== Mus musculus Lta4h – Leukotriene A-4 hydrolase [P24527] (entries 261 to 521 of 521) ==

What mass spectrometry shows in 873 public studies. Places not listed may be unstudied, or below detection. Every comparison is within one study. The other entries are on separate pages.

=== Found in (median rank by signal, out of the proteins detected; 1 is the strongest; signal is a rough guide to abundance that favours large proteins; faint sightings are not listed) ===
- tibialis anterior muscle; rank 630 of 2000 (3 studies, 390 to 1200)
- colon crypt stem cells; rank 570 of 1600 (1 study)
- pancreatic epithelial cells; rank 1100 of 5400 (1 study)
- cortex; rank 840 of 3400 (4 studies, 540 to 970)
- cortical projection neurons; rank 550 of 1400 (1 study)
- tail tendon; rank 700 of 2300 (1 study)
- mammary tumor cells; rank 760 of 2800 (2 studies, 330 to 1200)
- pancreatic cancer cells; rank 1200 of 7100 (1 study)
- colon tuft cells; rank 420 of 830 (1 study)
- cardiac endothelial cells; rank 700 of 2100 (1 study)
- osteoclasts; rank 880 of 3400 (1 study)
- ventral mesencephalon; rank 580 of 1500 (1 study)
- BV-2 cells; rank 1200 of 6000 (5 studies, 960 to 1900)
- forebrain excitatory neurons; rank 1100 of 4700 (1 study)
- cardiomyocytes; rank 660 of 1800 (3 studies, 630 to 910)
- colon absorptive progenitor cells; rank 630 of 1600 (1 study)
- fetal liver HSPCs; rank 960 of 3800 (1 study)
- aortic root; rank 780 of 2400 (1 study)
- colon secretory progenitor cells; rank 530 of 1100 (1 study)
- caudate putamen; rank 600 of 1500 (1 study)
- cortical neurons (Mus musculus with West Nile virus); rank 1100 of 4800 (1 study)
- brown adipose tissue; rank 990 of 3800 (12 studies, middle half 740 to 1100)
- macrophages; rank 1200 of 5500 (2 studies, 1000 to 1400)
- medial prefrontal cortex; rank 790 of 2400 (1 study)
- colon enterocytes; rank 630 of 1500 (1 study)
- primary myoblasts; rank 1200 of 5000 (2 studies, 730 to 1600)
- medial forebrain bundle; rank 640 of 1500 (1 study)
- brainstem; rank 1200 of 5000 (2 studies)
- astrocytes; rank 1400 of 6800 (2 studies, 1100 to 1700)
- AML12 cells; rank 1100 of 4100 (3 studies, 540 to 1100)
- blood plasma; rank 590 of 1200 (4 studies, 520 to 760)
- suprachiasmatic nucleus; rank 670 of 1500 (1 study)
- inhibitory forebrain neurons; rank 1100 of 3800 (1 study)
- bone marrow stromal cells; rank 500 of 800 (1 study)
- mammary xenograft tumor (Homo sapiens with Mus musculus); rank 1600 of 8100 (1 study)
- trachea; rank 630 of 1300 (1 study)
- dentate gyrus; rank 1100 of 3800 (2 studies, 940 to 1200)
- cortical neurons; rank 1300 of 5200 (8 studies, middle half 1000 to 1600)
- muscle-tendon junction; rank 1000 of 3400 (1 study)
- middle cerebral artery; rank 580 of 1100 (1 study)
- RAW264.7 cells; rank 1300 of 5300 (3 studies, 980 to 1800)
- gastric epithelial cells; rank 1200 of 4400 (1 study)
- Pfa1 cells; rank 1200 of 4100 (1 study)
- 3T3-L1 adipocytes; rank 1000 of 3000 (1 study)
- EpH4 cells; rank 810 of 1800 (1 study)
- mixed forebrain culture; rank 1100 of 3300 (1 study)
- hippocampal slice culture; rank 810 of 1800 (1 study)
- small cell lung cancer cells; rank 1500 of 5700 (1 study)
- immortalized bone marrow-derived macrophages; rank 1300 of 4400 (5 studies, 490 to 2000)
- bone marrow-derived macrophages (Mus musculus with Mycobacterium avium); rank 910 of 2100 (1 study)
- cornea; rank 620 of 1000 (2 studies, 590 to 650)
- MIN6 cells; rank 1500 of 5600 (2 studies, 660 to 2300)
- kidney cortex; rank 820 of 1700 (2 studies, 760 to 880)
- aortic arch; rank 880 of 1900 (2 studies, 320 to 1400)
- circle of Willis; rank 1300 of 4000 (1 study)
- tendon; rank 1100 of 3000 (2 studies)
- BMA3.1A7 cells; rank 1500 of 5500 (1 study)
- RIL-175 cells; rank 900 of 1900 (1 study)
- hippocampal neurons; rank 1800 of 7300 (2 studies, 1300 to 2200)
- motor cortex; rank 950 of 2100 (1 study)
- C2C12 myotubes; rank 1300 of 3700 (4 studies, 690 to 2100)
- cerebrospinal fluid; rank 930 of 1900 (3 studies, 920 to 940)
- primary hepatocytes; rank 1500 of 4900 (2 studies, 690 to 2300)
- liver-recruited macrophages; rank 1400 of 4600 (1 study)
- hepatoma cells; rank 2000 of 8600 (1 study)
- Hepa 1-6 cells; rank 1700 of 6100 (2 studies, 1300 to 2100)
- blastocyst; rank 1400 of 4300 (2 studies, 1200 to 1700)
- hippocampal CA pyramidal cell layer; rank 1300 of 3800 (1 study)
- lung tumor-derived cells; rank 930 of 1800 (1 study)
- frontal cortex; rank 1400 of 4200 (3 studies, 800 to 1800)
- mast cells; rank 1800 of 6600 (1 study)
- primary neurons; rank 2200 of 9200 (1 study)
- kidney medullary cells; rank 1500 of 4200 (1 study)
- GT1-7 cells; rank 1400 of 3700 (1 study)
- hepatocytes; rank 1700 of 5300 (4 studies, 730 to 3400)
- KPK cells; rank 1400 of 3700 (1 study)
- hippocampal graft (Homo sapiens with Mus musculus); rank 2100 of 7600 (1 study)
- superior mesenteric artery; rank 1200 of 2400 (1 study)
- MEF cells; rank 1800 of 5100 (1 study)
- pulmonary artery smooth muscle cells; rank 1200 of 2200 (1 study)
- J774A.1 cells; rank 2000 of 5900 (1 study)
- Pfa1 embryonic fibroblasts; rank 1200 of 1900 (1 study)
- granulosa cells; rank 1600 of 3200 (1 study)
- cerebral microvessels; rank 1300 of 2300 (1 study)
- pancreatic ductal adenocarcinoma xenograft (Homo sapiens with Mus musculus); rank 1500 of 2800 (1 study)
- Y1 cells; rank 1900 of 3400 (1 study)
- mini-oocytes; rank 2800 of 6000 (1 study)
- KP-1 cells; rank 2400 of 3600 (1 study)

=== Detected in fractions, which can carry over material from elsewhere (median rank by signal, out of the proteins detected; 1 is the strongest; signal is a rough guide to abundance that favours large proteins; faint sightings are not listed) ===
- bone marrow neutrophils, neutrophil extracellular traps; rank 30 of 4600 (1 study)
- bone marrow c-Kit+ cells, culture medium; rank 16 of 1000 (1 study)
- bone marrow neutrophils, neutrophil extracellular traps (Mus musculus with SFTS virus); rank 50 of 4200 (1 study)
- bone marrow, cytoplasm; rank 140 of 7300 (1 study)
- pancreas, extracellular matrix-enriched fraction; rank 78 of 1200 (1 study)
- Renca cells, extracellular vesicles; rank 74 of 840 (1 study)
- lung, soluble fraction; rank 160 of 1900 (1 study)
- cancer-associated fibroblasts, culture medium; rank 210 of 3400 (1 study)
- embryonic fibroblasts, cytoplasm; rank 170 of 2000 (1 study)
- Melan-a cells, culture medium; rank 120 of 850 (1 study)
- pancreatic cancer cells, culture medium; rank 210 of 2800 (1 study)
- Tm1 cells, culture medium; rank 120 of 940 (1 study)
- brain microvessels, microvascular fragments; rank 400 of 9100 (1 study)
- gastrocnemius muscle, soluble fraction; rank 300 of 4300 (1 study)
- heart left ventricle, soluble fraction; rank 290 of 3800 (1 study)
- gonadal white adipocytes, culture medium; rank 390 of 6900 (1 study)
- primary myoblasts, cytoplasm; rank 300 of 3800 (1 study)
- retina outer nuclear layer, outer nuclear layer; rank 280 of 3200 (1 study)
- liver, extracellular vesicles; rank 180 of 1400 (1 study)
- MIN6 cells, culture medium; rank 160 of 1100 (1 study)
- skeletal muscle, cytosol; rank 200 of 1500 (1 study)
- bone marrow-derived macrophages, culture medium; rank 180 of 1200 (1 study)
- lung, insoluble fraction; rank 250 of 2000 (1 study)
- small intestine, extracellular vesicles; rank 180 of 900 (1 study)
- brain endothelial cells, culture medium; rank 270 of 2000 (1 study)
- 9091 pancreatic cancer cells, culture medium; rank 320 of 2700 (1 study)
- astrocytes, culture medium; rank 370 of 3400 (1 study)
- liver, cytoplasm; rank 530 of 6600 (1 study)
- cytotoxic T cells, extracellular vesicles; rank 160 of 590 (1 study)
- cortical cultures, culture medium (Mus musculus with Human alphaherpesvirus 1); rank 340 of 2600 (1 study)
- cytotoxic T cells, culture medium; rank 220 of 1000 (1 study)
- retina photoreceptor segments, photoreceptor segments; rank 370 of 3000 (1 study)
- 8661 pancreatic cancer cells, culture medium; rank 350 of 2600 (1 study)
- cerebral cortex, synaptoneurosomes; rank 630 of 8600 (1 study)
- C2C12 cells, cytoplasm; rank 570 of 6900 (1 study)
- liver, post-nuclear supernatant; rank 430 of 3800 (1 study)
- 3T3-J2 fibroblasts, culture medium; rank 230 of 1100 (1 study)
- mesothelial cells, cytosol; rank 470 of 4200 (1 study)
- cerebral cortex, cytosol; rank 660 of 8200 (1 study)
- T-cell blasts, T-cell immunological synaptosomes; rank 430 of 3300 (1 study)
- hippocampus, cytosol; rank 670 of 7800 (1 study)
- lung, nuclear extract; rank 650 of 7400 (1 study)
- dental epithelium, cytoplasm; rank 210 of 790 (1 study)
- TKE2 cells, extracellular vesicles; rank 260 of 1200 (1 study)
- testis, 80S ribosomes; rank 290 of 1400 (1 study)
- primary hepatocytes, culture medium; rank 420 of 2900 (1 study)
- pancreas, soluble fraction; rank 540 of 4000 (1 study)
- small intestinal epithelial cells, cytosol; rank 600 of 4900 (1 study)
- early differentiated embryonic stem cells, chromatin; rank 550 of 4200 (1 study)
- bone marrow, membranes; rank 790 of 8500 (1 study)
- cortical cultures, culture medium; rank 450 of 2500 (1 study)
- fibroblasts, culture medium; rank 400 of 1900 (2 studies, 360 to 430)
- hepatocytes, culture medium; rank 350 of 1400 (1 study)
- T-cell blasts, exosomes; rank 540 of 3100 (1 study)
- reprogrammed hepatocytes, culture medium; rank 400 of 1700 (1 study)
- dermal microvascular endothelial cells, extracellular vesicles; rank 560 of 3300 (1 study)
- MH-S cells, extracellular vesicles; rank 640 of 4300 (1 study)
- heart, membranes; rank 740 of 4900 (1 study)
- stem cells, chromatin; rank 720 of 4600 (1 study)
- skeletal muscle, soluble fraction; rank 600 of 3100 (1 study)
- hepatic stellate cells, cytosol; rank 680 of 3100 (1 study)
- retina, membranes; rank 780 of 4200 (1 study)
- brain, extracellular vesicles; rank 560 of 2100 (1 study)
- embryonic stem cells, cytosol; rank 710 of 3300 (1 study)
- embryonic fibroblasts, membranes; rank 770 of 3700 (1 study)
- spleen, integral membranes; rank 620 of 2200 (1 study)
- lung, integral membranes; rank 630 of 2200 (1 study)
- iKras PDAC cells, OOPS organic phase; rank 720 of 2800 (1 study)
- brain, synaptoneurosomes; rank 920 of 4300 (1 study)
- embryonic stem cells, nucleus; rank 910 of 4200 (1 study)
- brain, synaptic vesicles; rank 800 of 3100 (1 study)
- embryonic stem cells, chromatin; rank 880 of 3500 (3 studies, 630 to 1800)
- epiblast stem cells, chromatin; rank 950 of 4000 (1 study)
- lung, extracellular vesicles; rank 780 of 2600 (1 study)
- striatum, synaptosomes; rank 1400 of 7800 (1 study)
- cortical neuron neurites, neurites; rank 1100 of 4500 (1 study)
- synaptosomes; rank 890 of 3000 (1 study)
- brain, mitochondria; rank 910 of 3100 (1 study)
- cerebral cortex, synaptosomes; rank 1600 of 8100 (1 study)
- liver, membranes; rank 1000 of 3500 (1 study)
- spinal cord, insoluble fraction; rank 1100 of 3800 (1 study)
- hippocampus, synaptosomes; rank 1600 of 6600 (2 studies, 1300 to 1800)
- kidney, nuclear extract; rank 1600 of 7200 (1 study)
- inferior colliculus, synaptosome-enriched P2 fraction; rank 1300 of 4700 (1 study)
- liver, nuclear extract; rank 1600 of 6500 (1 study)
- cortical neuron soma, soma; rank 1500 of 5800 (1 study)

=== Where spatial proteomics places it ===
- cytosol; E14TG2a cells
- plasma membrane (UniProt gives cytoplasm); cortical neurons
- cytoplasm; liver

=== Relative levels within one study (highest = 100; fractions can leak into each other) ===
- intestinal villus 100, intestinal smooth muscle 33, intestinal crypt (Paneth cell-enriched) 27
- spleen 100, thymus 84, lung 27, kidney 4
- microglia 100, cultured microglia 49, BV-2 cells 25
- bone marrow 100, small intestine 32, spleen 31, lung 28, down to liver 11
- fractions of neural stem cells: cytosol 100, whole 46, nucleus 5
- fractions of 4T1 cells: large extracellular vesicles 100, 2800 g pellet 94, motile vesicles 87, blebbisomes 53, down to small extracellular vesicles 29

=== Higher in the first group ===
- low-quality vs standard-quality feeder layer, medium at 16 h — conditioned medium of lethally irradiated mouse 3T3-J2 fibroblast feeder cells — 1.7x (n=3)
- trametinib plus nintedanib (3 days) vs untreated — secreted proteins in concentrated culture supernatant of mouse 9091 pancreatic cancer cells — 2.2x (n=3)
- trametinib plus nintedanib (7 days) vs untreated — secreted proteins in concentrated culture supernatant of mouse 9091 pancreatic cancer cells — 2x (n=3)
- rapamycin vs no rapamycin, both with anti-IgM + anti-CD40 + IL-4 — primary B cells from mouse lymph nodes, activated in culture — 1.5x (n=3)
- blastocyst vs full-grown oocyte — blastocysts from C57BL/6J female x PWK/PhJ male mice, cultured in vitro from 8-cell embryos vs full-grown oocytes of C57BL/6J female mice — quantified only in Blastocyst (n=2)
- mTOR inhibitor (5 days) vs normal E4.5 — single pre-implantation mouse embryos — 1.8x (n=4)
- leukemia with heterozygous mutant IL7R vs control pro/pre-B cells — sorted CD45-intermediate B220-intermediate IgM-negative pro- and pre-B cell precursors from bone marrow of mice — 1.7x (n=3)
- LPS (48 h) vs unchallenged, wild type mice — bronchoalveolar lavage fluid of mice — 3.6x
- LPS (48 h) vs unchallenged, mannose receptor knockout mice — bronchoalveolar lavage fluid of mice — 3.1x
- RDEB vs wild type, 10 weeks old — forepaws of mice — 2.2x (n=3)
- day 4 neutrophils vs day 0 progenitors, control cells — neutrophils differentiated from mouse Hoxb8 cells for 4 days vs mouse Hoxb8 cell-derived progenitors, before differentiation — 12x (n=3)
- differentiated enterocyte-like state (Wnt inhibition with IWP-2) vs crypt-like state (Wnt stimulation with CHIR99021) — mini-gut organoids grown from mouse Lgr5+ intestinal stem cells in Matrigel — 1.7x (n=3)
- differentiated (Wnt inhibition, IWP-2) vs crypt-like (Wnt stimulation, CHIR99021) — mini-gut organoids grown in Matrigel from mouse Lgr5+ intestinal stem cells — 1.7x (n=3)
- unilateral ureteral obstruction vs sham operation — kidney of adult mice — 1.7x (n=5)
- IgE, IL-4 and IL-33 vs untreated — cultured primary mouse mast cells — 1.7x (n=4)
- day 21 vs day 7 of osteogenic differentiation — matrix vesicles isolated from extracellular matrix of MC3T3-E1 mouse osteoblast cultures — 2.7x (n=3)
- lean-mouse adipocyte EVs (ultracentrifugation) vs vehicle — SILAC heavy-labelled mouse MIN6 insulinoma cells — 1.7x (n=4)
- monocytic MDSC vs TAM — purified monocytic myeloid-derived suppressor cells differentiated ex vivo from bone marrow of C57BL/6 mice vs ex vivo differentiated bone marrow-derived myeloid cells of C57BL/6 mice cultured in B16F0-MCSF conditioned medium — 9x (n=3)
- skin incision vs sham — skin of mice — 1.5x (n=3)
- corneal abrasion (18 h) vs basal, in Pax6+/+ mice — tears of adult female mice — 1.9x (n=5)
- corneal abrasion (18 h) vs basal, in Pax6+/- mutant mice — tears of adult female mice — 1.9x (n=5)
- corneal abrasion (18 h) vs basal, in Pax6+/- mutant mice — tears of adult male mice — 5.1x (n=5)

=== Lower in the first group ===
- LPS + IL-4 stimulation vs naive — primary B cells from mouse lymph nodes, activated in culture — 2.1x (n=3)
- activated vs naive — primary B cells from mouse lymph nodes — 1.9x (n=3)
- LPS and IL-4 (24 h) vs naive — CD19+ B cells sorted from lymph nodes of adult C57BL/6 mice — 1.7x (n=3)
- anti-CD40 + IL-4 (40 h) vs naive — B cells purified from lymph nodes of adult C57BL/6 mice — 2.7x (n=3)
- anti-IgM (40 h) vs naive — B cells purified from lymph nodes of adult C57BL/6 mice — 1.8x (n=3)
- anti-IgM + anti-CD40 (40 h) vs naive — B cells purified from lymph nodes of adult C57BL/6 mice — 2.1x (n=3)
- anti-IgM + anti-CD40 + IL-4 (40 h) vs naive — B cells purified from lymph nodes of adult C57BL/6 mice — 2.6x (n=3)
- anti-IgM + IL-4 (40 h) vs naive — B cells purified from lymph nodes of adult C57BL/6 mice — 2.9x (n=3)
- 12 weeks high-fat diet vs chow diet, in wild type — brown adipose tissue of mice — 1.4x (n=4)
- CD3/CD28 activation for 24 h vs non-stimulated, empty vector — primary CD4+ T cells from mice transduced with an empty vector — 1.9x (n=4)
- CD3/CD28 activation for 48 h vs non-stimulated, empty vector — primary CD4+ T cells from mice transduced with an empty vector — 2.6x (n=4)
- CD3/CD28 stimulation for 48 h vs not stimulated, Foxk1 knockout — CD8+ T cells from wild-type mice — 3x (n=4)
- neonatal vs normal-hearing adult — cochleae of male BALB/c mice vs cochleae of adult male BALB/c mice — 3.9x (n=3)
- wild-type C. rodentium-attached cells (6 dpi) vs uninfected — EpCAM+ colonic epithelial cells sorted from distal colon of C57BL/6 mice — 3.9x (n=3)
- CRM12 C. rodentium-attached cells (6 dpi) vs uninfected — EpCAM+ colonic epithelial cells sorted from distal colon of C57BL/6 mice — 3.4x (n=3)
- C. rodentium-attached vs non-attached cells, wild-type infection at 6 dpi — EpCAM+ colonic epithelial cells sorted from distal colon of C57BL/6 mice — 1.8x (n=3)
- C. rodentium-attached vs non-attached cells, CRM12 infection at 6 dpi — EpCAM+ colonic epithelial cells sorted from distal colon of C57BL/6 mice — 1.6x (n=3)
- CYLD-deficient vs wild-type, day 3 of reprogramming — mouse embryonic fibroblasts and early iPSC colonies during reprogramming with Yamanaka factors — 2.5x (n=3)
- CYLD-deficient vs wild-type, day 4 of reprogramming — mouse embryonic fibroblasts and early iPSC colonies during reprogramming with Yamanaka factors — 3.4x (n=3)
- dTAG-V1 (24 h) vs DMSO — ZFP143-FKBP knock-in E14 mouse embryonic stem cells — 1.6x (n=4)
- COX10 knockout vs wild type — gastrocnemius muscle of adult male mice — 1.9x (n=3)
- wild-type Citrobacter rodentium infection vs uninfected — intestinal epithelial cells isolated from the colon of mice — 1.6x (n=2)
- AML1-ETO-driven vs MLL-AF9-driven leukemia — leukemia stem cell-enriched GFP+Kit+ bone marrow cells from mice transplanted with LSK cells transduced with an oncogene — 4.8x (n=4)
- NRF1 knockout vs control — liver of adult C57BL/6 mice — 1.6x (n=12)
- osmotic stress (sucrose 450 mosm/L, 24 h) vs control medium, both mock transfected — mouse embryonic fibroblast (MEF) cells — 1.8x (n=5)
- osmotic stress (sucrose 450 mosm/L, 24 h) vs control medium, both Bpgm knockdown — mouse embryonic fibroblast (MEF) cells — 1.5x (n=5)
- 24 h activation with anti-CD3/CD28 vs resting, young mice — naive CD4+ T cells purified from spleens of mice — 2.3x (n=3)
- valinomycin with oleic acid vs valinomycin alone — mouse NIH-3T3 fibroblasts — 2x (n=3)
- overfeeding-induced obesity vs ad libitum obesity — conditioned medium from ex vivo cultured perigonadal adipose tissue of adult male C57BL/6J mice — 1.6x (n=5)
- activated (CD11a-positive) vs control (CD11a-negative) CD4+ T cells, in wild-type mice — flow-sorted splenic CD4+ T cells from Plasmodium chabaudi-infected mice at day 6 of infection — 3.1x (n=3)
- activated (CD11a-positive) vs control (CD11a-negative) CD4+ T cells, in P2rx7 knockout mice — flow-sorted splenic CD4+ T cells from Plasmodium chabaudi-infected mice at day 6 of infection — 3.5x (n=3)

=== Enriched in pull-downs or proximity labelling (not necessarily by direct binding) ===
- APEX2 labeling vs APEX2-negative control — streptavidin pull-downs from medial forebrain bundle of adult mice with APEX2 expressed in dopaminergic neurons — 2.7x (n=4)

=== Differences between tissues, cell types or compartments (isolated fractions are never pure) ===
- MoVes vs small EVs — extracellular vesicles from mouse 4T1 breast cancer cells — 3.3x higher (n=3)
- abscess interface vs cortex, 10 days post infection — Mus musculus — 25x higher (n=2)
- brain capillary fraction vs whole brain lysate — Mus musculus — 2.1x lower (n=4)
- isolated brain endothelial cells vs full brain tissue — Mus musculus — 1.6x higher (n=4)
- GFP-positive interneurons vs GFP-negative cells, both from sham mice — Mus musculus — 3x higher (n=6)
- GFP-positive interneurons vs GFP-negative cells, both sham — Mus musculus — 2.3x lower (n=6)
- cTECs vs mTECs — Mus musculus — 1.4x higher (n=3)
- dentate gyrus granule cells vs CA pyramidal cells — Mus musculus — 2.9x higher (n=2)
- distal vs proximal colon epithelium — Mus musculus — 1.8x higher (n=4)
- nuclear extract vs cytosolic fraction — fractions of E14 mouse embryonic stem cells — 6.1x lower (n=2)
- crypt region (Paneth cell-enriched) vs villi — laser-capture microdissected regions of mouse small intestine — 3.7x lower (n=3)
- abscess vs cortex, 4 days post infection — Mus musculus — 9.7x higher (n=3)
- abscess vs cortex, 10 days post infection — Mus musculus — 25x higher (n=2)
- left atrium vs left ventricle — heart tissue of mice — 1.6x higher (n=3)
- liver vs kidney — Mus musculus — 1.4x higher (n=4)
- liver vs brain — Mus musculus — 1.4x higher (n=2)
- lung vs kidney — Mus musculus — 6.2x higher (n=3)
- lung vs liver, ZT7 — Mus musculus nuclear extract — 3.5x higher (n=3)
- mesangial cells vs endothelial cells — Mus musculus — 1.6x lower (n=5)
- nucleus vs whole cell input — mouse neural stem cells — 9.3x lower (n=4)
- nucleus vs cytosol — mouse neural stem cells — 20x lower (n=4)
- right atrium vs right ventricle — heart tissue of mice — 1.6x higher (n=3)
- TIS vs parental cell lysate — Mus musculus T-cell blasts — 1.5x lower (n=3)
- CD8+ vs CD4+ T-cell blast lysate — Mus musculus T-cell blasts — 1.6x lower (n=3)